Proteasome subunit alpha type-6 (pas-1), Caenorhabditis elegans [O17586]

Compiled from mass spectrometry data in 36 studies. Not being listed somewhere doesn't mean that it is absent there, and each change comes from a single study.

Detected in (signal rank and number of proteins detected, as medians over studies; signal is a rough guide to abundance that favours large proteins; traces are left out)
embryo: no. 170 of 1900 (1 study)
whole body: no. 360 of 4900 (10 studies, middle half 330 to 400)
gravid adult: no. 320 of 3400 (1 study)
whole animal: no. 380 of 4700 (4 studies, 280 to 480)
dauer larva: no. 310 of 3100 (1 study)
whole organism: no. 420 of 4100 (6 studies, 280 to 530)
gonad: no. 330 of 2500 (1 study)
germline: no. 190 of 720 (1 study)
larva: no. 410 of 3300 (1 study)
L4 larva: no. 490 of 3800 (2 studies, 370 to 610)
young adult: no. 450 of 3000 (4 studies, 210 to 650)
adult worm: no. 400 of 2100 (1 study)
whole worm: no. 340 of 1400 (1 study)
intestine: no. 670 of 2100 (1 study)

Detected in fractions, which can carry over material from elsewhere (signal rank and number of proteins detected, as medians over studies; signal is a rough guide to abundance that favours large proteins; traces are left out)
whole-animal lysate, insoluble fraction: no. 220 of 2700 (1 study)
whole-animal lysate, soluble fraction: no. 340 of 4000 (1 study)
whole animal, insoluble fraction: no. 370 of 3900 (1 study)
L4 larva, mitochondria: no. 590 of 5900 (1 study)
whole animal, polysomes: no. 850 of 2900 (1 study)

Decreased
whole adult C. elegans worms; day 15 vs day 1 of adulthood, wild type: 2.5x (n=4)

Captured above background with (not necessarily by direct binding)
anti-PID-1 immunoprecipitations from nongravid adult Caenorhabditis elegans extracts; PID-1 immunoprecipitation from wild type vs from pid-1 mutant: 2.1x (n=4)
TurboID proximity-labelling pull-downs from adult Caenorhabditis elegans; TurboID::PRG-1 pull-down vs TurboID::PIE-1 3'UTR control: 4.5x (n=3)

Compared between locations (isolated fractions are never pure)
Caenorhabditis elegans; gonad vs intestine, single-worm tissue: 2.1x higher (n=6)
Caenorhabditis elegans; gonad vs intestine, tissue pooled from five worms: 1.5x higher (n=4)